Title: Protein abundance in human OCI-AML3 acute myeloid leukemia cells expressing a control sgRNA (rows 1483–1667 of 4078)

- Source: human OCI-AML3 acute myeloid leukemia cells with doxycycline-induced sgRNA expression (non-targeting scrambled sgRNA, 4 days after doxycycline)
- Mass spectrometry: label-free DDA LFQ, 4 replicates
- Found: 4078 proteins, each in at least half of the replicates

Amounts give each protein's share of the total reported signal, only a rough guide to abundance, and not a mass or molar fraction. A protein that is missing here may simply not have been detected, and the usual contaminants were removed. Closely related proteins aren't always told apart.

1483. HEBP2 – Heme-binding protein 2 [Q9Y5Z4]; 80 ppm
1484. EIF2B1 – Translation initiation factor eIF2B subunit alpha [Q14232]; 80 ppm
1485. DNAJB1 – DnaJ homolog subfamily B member 1 [P25685]; 80 ppm
1486. NRAS/HRAS – GTPase NRas [P01111]; 80 ppm
1487. DNAJC9 – DnaJ homolog subfamily C member 9 [Q8WXX5]; 80 ppm
1488. COPS8 – COP9 signalosome complex subunit 8 [Q99627]; 80 ppm
1489. SGTA – Small glutamine-rich tetratricopeptide repeat-containing protein alpha [O43765]; 80 ppm
1490. NIP7 – 60S ribosome subunit biogenesis protein NIP7 homolog [Q9Y221]; 80 ppm
1491. WDR75 – WD repeat-containing protein 75 [Q8IWA0]; 80 ppm
1492. PRKCD – Protein kinase C delta type [Q05655]; 80 ppm
1493. DNPEP – Aspartyl aminopeptidase [Q9ULA0]; 80 ppm
1494. AP1G1 – AP-1 complex subunit gamma-1 [O43747]; 80 ppm
1495. LAMP5 – Lysosome-associated membrane glycoprotein 5 [Q9UJQ1]; 79 ppm
1496. HSD17B12 – Very-long-chain 3-oxoacyl-CoA reductase [Q53GQ0]; 79 ppm
1497. PSIP1 – PC4 and SFRS1-interacting protein [O75475]; 79 ppm
1498. NUCKS1 – Nuclear ubiquitous casein and cyclin-dependent kinase substrate 1 [Q9H1E3]; 79 ppm
1499. OGDH – 2-oxoglutarate dehydrogenase complex component E1 [Q02218]; 79 ppm
1500. RRM2 – Ribonucleoside-diphosphate reductase subunit M2 [P31350]; 79 ppm
1501. DCTN2 – Dynactin subunit 2 [Q13561]; 79 ppm
1502. SMARCD2 – SWI/SNF-related matrix-associated actin-dependent regulator of chromatin subfamily D member 2 [Q92925]; 79 ppm
1503. SLC16A1 – Monocarboxylate transporter 1 [P53985]; 79 ppm
1504. PRPF3 – U4/U6 small nuclear ribonucleoprotein Prp3 [O43395]; 79 ppm
1505. POR – NADPH--cytochrome P450 reductase [P16435]; 79 ppm
1506. PPP4R3A – Serine/threonine-protein phosphatase 4 regulatory subunit 3A [Q6IN85]; 79 ppm
1507. BAZ1A – Bromodomain adjacent to zinc finger domain protein 1A [Q9NRL2]; 79 ppm
1508. UBE2E1 – Ubiquitin-conjugating enzyme E2 E1 [P51965]; 78 ppm
1509. WBP11 – WW domain-binding protein 11 [Q9Y2W2]; 78 ppm
1510. DNM1L – Dynamin-1-like protein [O00429]; 78 ppm
1511. LSM6 – U6 snRNA-associated Sm-like protein LSm6 [P62312]; 78 ppm
1512. DDX41 – Probable ATP-dependent RNA helicase DDX41 [Q9UJV9]; 78 ppm
1513. ATP5F1E/ATP5F1EP2 – ATP synthase F(1) complex subunit epsilon, mitochondrial [P56381]; 78 ppm
1514. SUPT5H – Transcription elongation factor SPT5 [O00267]; 78 ppm
1515. LYPLA2 – Acyl-protein thioesterase 2 [O95372]; 78 ppm
1516. SUCLG2 – Succinate--CoA ligase [GDP-forming] subunit beta, mitochondrial [Q96I99]; 78 ppm
1517. SCD – Stearoyl-CoA desaturase [O00767]; 78 ppm
1518. UPF1 – Regulator of nonsense transcripts 1 [Q92900]; 78 ppm
1519. TIMM23/TIMM23B – Mitochondrial import inner membrane translocase subunit Tim23 [O14925]; 78 ppm
1520. SRSF11 – Serine/arginine-rich splicing factor 11 [Q05519]; 78 ppm
1521. SOD2 – Superoxide dismutase [Mn], mitochondrial [P04179]; 77 ppm
1522. CTSG – Cathepsin G [P08311]; 77 ppm
1523. UBR4 – E3 ubiquitin-protein ligase UBR4 [Q5T4S7]; 77 ppm
1524. PTPRE – Receptor-type tyrosine-protein phosphatase epsilon [P23469]; 77 ppm
1525. PAIP1 – Polyadenylate-binding protein-interacting protein 1 [Q9H074]; 77 ppm
1526. PLRG1 – Pleiotropic regulator 1 [O43660]; 77 ppm
1527. STXBP2 – Syntaxin-binding protein 2 [Q15833]; 77 ppm
1528. USP4 – Ubiquitin carboxyl-terminal hydrolase 4 [Q13107]; 77 ppm
1529. ARPP19 – cAMP-regulated phosphoprotein 19 [P56211]; 77 ppm
1530. UBA6 – Ubiquitin-like modifier-activating enzyme 6 [A0AVT1]; 77 ppm
1531. GNL3 – Guanine nucleotide-binding protein-like 3 [Q9BVP2]; 77 ppm
1532. TFG – Protein TFG [Q92734]; 77 ppm
1533. UBA3 – NEDD8-activating enzyme E1 catalytic subunit [Q8TBC4]; 77 ppm
1534. EIF4A2 – Eukaryotic initiation factor 4A-II [Q14240]; 77 ppm
1535. RAP1GDS1 – Rap1 GTPase-GDP dissociation stimulator 1 [P52306]; 77 ppm
1536. TUBGCP3 – Gamma-tubulin complex component 3 [Q96CW5]; 76 ppm
1537. DHPS – Deoxyhypusine synthase [P49366]; 76 ppm
1538. TUBG1/TUBG2 – Tubulin gamma-1 chain [P23258]; 76 ppm
1539. SEC61G – Protein transport protein Sec61 subunit gamma [P60059]; 76 ppm
1540. ZNF593 – Zinc finger protein 593 [O00488]; 76 ppm, found in 2 of 4
1541. DYNC1I2 – Cytoplasmic dynein 1 intermediate chain 2 [Q13409]; 76 ppm
1542. GID8 – Glucose-induced degradation protein 8 homolog [Q9NWU2]; 76 ppm
1543. SEC61A1 – Protein transport protein Sec61 subunit alpha isoform 1 [P61619]; 76 ppm
1544. MCFD2 – Multiple coagulation factor deficiency protein 2 [Q8NI22]; 76 ppm
1545. ZC3HAV1 – Zinc finger CCCH-type antiviral protein 1 [Q7Z2W4]; 76 ppm
1546. TIMM50 – Mitochondrial import inner membrane translocase subunit TIM50 [Q3ZCQ8]; 76 ppm
1547. RHOT2 – Mitochondrial Rho GTPase 2 [Q8IXI1]; 75 ppm
1548. DENND4A – C-myc promoter-binding protein [Q7Z401]; 75 ppm
1549. POLR2A – DNA-directed RNA polymerase II subunit RPB1 [P24928]; 75 ppm
1550. IMPDH1 – Inosine-5'-monophosphate dehydrogenase 1 [P20839]; 75 ppm
1551. MRPL49 – Large ribosomal subunit protein mL49 [Q13405]; 75 ppm
1552. RECQL – ATP-dependent DNA helicase Q1 [P46063]; 75 ppm
1553. PMM2 – Phosphomannomutase 2 [O15305]; 75 ppm
1554. PDLIM7 – PDZ and LIM domain protein 7 [Q9NR12]; 75 ppm
1555. ADAP1 – Arf-GAP with dual PH domain-containing protein 1 [O75689]; 75 ppm
1556. BIN2 – Bridging integrator 2 [Q9UBW5]; 75 ppm
1557. CUL4A – Cullin-4A [Q13619]; 75 ppm
1558. PON2 – Serum paraoxonase/arylesterase 2 [Q15165]; 74 ppm
1559. PTPN1 – Tyrosine-protein phosphatase non-receptor type 1 [P18031]; 74 ppm
1560. SMC3 – Structural maintenance of chromosomes protein 3 [Q9UQE7]; 74 ppm
1561. PHF5A – PHD finger-like domain-containing protein 5A [Q7RTV0]; 74 ppm
1562. FGD3 – FYVE, RhoGEF and PH domain-containing protein 3 [Q5JSP0]; 74 ppm
1563. XPNPEP1 – Xaa-Pro aminopeptidase 1 [Q9NQW7]; 74 ppm
1564. HSPA14 – Heat shock 70 kDa protein 14 [Q0VDF9]; 74 ppm
1565. NUP188 – Nucleoporin NUP188 [Q5SRE5]; 74 ppm
1566. NOC4L – Nucleolar complex protein 4 homolog [Q9BVI4]; 74 ppm
1567. PPIL1 – Peptidyl-prolyl cis-trans isomerase-like 1 [Q9Y3C6]; 74 ppm
1568. GNG5/GNG5B – Guanine nucleotide-binding protein G(I)/G(S)/G(O) subunit gamma-5 [P63218]; 74 ppm, found in 3 of 4
1569. WDR18 – WD repeat-containing protein 18 [Q9BV38]; 74 ppm
1570. CPSF7 – Cleavage and polyadenylation specificity factor subunit 7 [Q8N684]; 74 ppm
1571. GK/GK3 – Glycerol kinase [P32189]; 74 ppm
1572. TM9SF3 – Transmembrane 9 superfamily member 3 [Q9HD45]; 74 ppm
1573. TRAF2 – TNF receptor-associated factor 2 [Q12933]; 73 ppm
1574. TAOK3 – Serine/threonine-protein kinase TAO3 [Q9H2K8]; 73 ppm
1575. SLC2A3/SLC2A14 – Solute carrier family 2, facilitated glucose transporter member 3 [P11169]; 73 ppm
1576. USP14 – Ubiquitin carboxyl-terminal hydrolase 14 [P54578]; 73 ppm
1577. ARFGAP2 – ADP-ribosylation factor GTPase-activating protein 2 [Q8N6H7]; 73 ppm
1578. SHOC2 – Leucine-rich repeat protein SHOC-2 [Q9UQ13]; 73 ppm
1579. PTK2B – Protein-tyrosine kinase 2-beta [Q14289]; 73 ppm
1580. GABARAPL2 – Gamma-aminobutyric acid receptor-associated protein-like 2 [P60520]; 73 ppm
1581. NIPSNAP1 – Protein NipSnap homolog 1 [Q9BPW8]; 73 ppm
1582. CHMP4B – Charged multivesicular body protein 4b [Q9H444]; 73 ppm
1583. TNFAIP8 – Tumor necrosis factor alpha-induced protein 8 [O95379]; 73 ppm
1584. LRRC40 – Leucine-rich repeat-containing protein 40 [Q9H9A6]; 73 ppm
1585. ERLIN2 – Erlin-2 [O94905]; 73 ppm
1586. CCDC124 – Coiled-coil domain-containing protein 124 [Q96CT7]; 73 ppm
1587. MAPK14 – Mitogen-activated protein kinase 14 [Q16539]; 73 ppm
1588. OXSR1 – Serine/threonine-protein kinase OSR1 [O95747]; 73 ppm
1589. NAE1 – NEDD8-activating enzyme E1 regulatory subunit [Q13564]; 73 ppm
1590. PIK3AP1 – Phosphoinositide 3-kinase adapter protein 1 [Q6ZUJ8]; 73 ppm
1591. CLUH – Clustered mitochondria protein homolog [O75153]; 73 ppm
1592. PNPT1 – Polyribonucleotide nucleotidyltransferase 1, mitochondrial [Q8TCS8]; 73 ppm
1593. SCAF4 – SR-related and CTD-associated factor 4 [O95104]; 73 ppm
1594. TNPO2 – Transportin-2 [O14787]; 73 ppm
1595. CLIC4 – Chloride intracellular channel protein 4 [Q9Y696]; 73 ppm
1596. CUTA – Protein CutA [O60888]; 72 ppm
1597. TMEM97 – Sigma intracellular receptor 2 [Q5BJF2]; 72 ppm
1598. EIF4E2 – Eukaryotic translation initiation factor 4E type 2 [O60573]; 72 ppm
1599. RAB3D – Ras-related protein Rab-3D [O95716]; 72 ppm
1600. TTC1 – Tetratricopeptide repeat protein 1 [Q99614]; 72 ppm
1601. KDM1A – Lysine-specific histone demethylase 1A [O60341]; 72 ppm
1602. ELP4 – Elongator complex protein 4 [Q96EB1]; 72 ppm
1603. PPAT – Amidophosphoribosyltransferase [Q06203]; 72 ppm
1604. TIAL1 – Nucleolysin TIAR [Q01085]; 72 ppm
1605. DYNC1LI1 – Cytoplasmic dynein 1 light intermediate chain 1 [Q9Y6G9]; 72 ppm
1606. TST – Thiosulfate sulfurtransferase [Q16762]; 72 ppm
1607. RCN1 – Reticulocalbin-1 [Q15293]; 72 ppm
1608. HDGFL2 – Hepatoma-derived growth factor-related protein 2 [Q7Z4V5]; 72 ppm
1609. LAMTOR1 – Ragulator complex protein LAMTOR1 [Q6IAA8]; 71 ppm
1610. MRPL46 – Large ribosomal subunit protein mL46 [Q9H2W6]; 71 ppm
1611. NUP155 – Nuclear pore complex protein Nup155 [O75694]; 71 ppm
1612. RBM4 – RNA-binding protein 4 [Q9BWF3]; 71 ppm
1613. CAST – Calpastatin [P20810]; 71 ppm
1614. UFC1 – Ubiquitin-fold modifier-conjugating enzyme 1 [Q9Y3C8]; 71 ppm
1615. PPP1R18 – Phostensin [Q6NYC8]; 71 ppm
1616. NCAPG – Condensin complex subunit 3 [Q9BPX3]; 71 ppm
1617. CLPP – ATP-dependent Clp protease proteolytic subunit, mitochondrial [Q16740]; 71 ppm
1618. FAM98B – Protein FAM98B [Q52LJ0]; 71 ppm
1619. NSFL1C – NSFL1 cofactor p47 [Q9UNZ2]; 71 ppm
1620. PYGB – Glycogen phosphorylase, brain form [P11216]; 71 ppm
1621. ACY1 – Aminoacylase-1 [Q03154]; 71 ppm
1622. PCID2 – PCI domain-containing protein 2 [Q5JVF3]; 71 ppm
1623. DAP3 – Small ribosomal subunit protein mS29 [P51398]; 71 ppm
1624. MRPS27 – Small ribosomal subunit protein mS27 [Q92552]; 70 ppm
1625. ATP6V1E1 – V-type proton ATPase subunit E 1 [P36543]; 70 ppm
1626. CBX1 – Chromobox protein homolog 1 [P83916]; 70 ppm
1627. CEBPZ – CCAAT/enhancer-binding protein zeta [Q03701]; 70 ppm
1628. NUDCD1 – NudC domain-containing protein 1 [Q96RS6]; 70 ppm
1629. GPS1 – COP9 signalosome complex subunit 1 [Q13098]; 70 ppm
1630. S100A9 – Protein S100-A9 [P06702]; 70 ppm
1631. CKAP5 – Cytoskeleton-associated protein 5 [Q14008]; 70 ppm
1632. DIS3L2 – DIS3-like exonuclease 2 [Q8IYB7]; 70 ppm
1633. UBTF – Nucleolar transcription factor 1 [P17480]; 69 ppm
1634. MSH6 – DNA mismatch repair protein Msh6 [P52701]; 69 ppm
1635. BUD31 – Protein BUD31 homolog [P41223]; 69 ppm
1636. VPS26A – Vacuolar protein sorting-associated protein 26A [O75436]; 69 ppm
1637. CLINT1 – Clathrin interactor 1 [Q14677]; 69 ppm
1638. AP1S1 – AP-1 complex subunit sigma-1A [P61966]; 69 ppm
1639. CIAO1 – Probable cytosolic iron-sulfur protein assembly protein CIAO1 [O76071]; 69 ppm
1640. APMAP – Adipocyte plasma membrane-associated protein [Q9HDC9]; 69 ppm
1641. ECHDC1 – Ethylmalonyl-CoA decarboxylase [Q9NTX5]; 69 ppm
1642. GSTK1 – Glutathione S-transferase kappa 1 [Q9Y2Q3]; 69 ppm
1643. MVP – Major vault protein [Q14764]; 69 ppm
1644. CELF2 – CUGBP Elav-like family member 2 [O95319]; 69 ppm
1645. SEPHS1 – Selenide, water dikinase 1 [P49903]; 69 ppm
1646. PEA15 – Astrocytic phosphoprotein PEA-15 [Q15121]; 69 ppm
1647. SYMPK – Symplekin [Q92797]; 69 ppm
1648. PDS5B – Sister chromatid cohesion protein PDS5 homolog B [Q9NTI5]; 69 ppm
1649. ANXA1 – Annexin A1 [P04083]; 69 ppm
1650. UHRF1 – E3 ubiquitin-protein ligase UHRF1 [Q96T88]; 69 ppm
1651. HIBADH – 3-hydroxyisobutyrate dehydrogenase, mitochondrial [P31937]; 68 ppm
1652. NPLOC4 – Nuclear protein localization protein 4 homolog [Q8TAT6]; 68 ppm
1653. MTHFD1L – Monofunctional C1-tetrahydrofolate synthase, mitochondrial [Q6UB35]; 68 ppm
1654. EIF2B2 – Translation initiation factor eIF2B subunit beta [P49770]; 68 ppm
1655. KDM3B – Lysine-specific demethylase 3B [Q7LBC6]; 68 ppm
1656. CSTF2 – Cleavage stimulation factor subunit 2 [P33240]; 68 ppm
1657. HEXB – Beta-hexosaminidase subunit beta [P07686]; 68 ppm
1658. FADS2 – Acyl-CoA 6-desaturase [O95864]; 68 ppm
1659. USP10 – Ubiquitin carboxyl-terminal hydrolase 10 [Q14694]; 68 ppm
1660. AP2S1 – AP-2 complex subunit sigma [P53680]; 68 ppm
1661. YKT6 – Synaptobrevin homolog YKT6 [O15498]; 68 ppm
1662. SEH1L – Nucleoporin SEH1 [Q96EE3]; 68 ppm
1663. WDR3 – WD repeat-containing protein 3 [Q9UNX4]; 68 ppm
1664. HMMR – Hyaluronan mediated motility receptor [O75330]; 68 ppm
1665. NCLN – BOS complex subunit NCLN [Q969V3]; 67 ppm
1666. ARL1 – ADP-ribosylation factor-like protein 1 [P40616]; 67 ppm
1667. ZC3H18 – Zinc finger CCCH domain-containing protein 18 [Q86VM9]; 67 ppm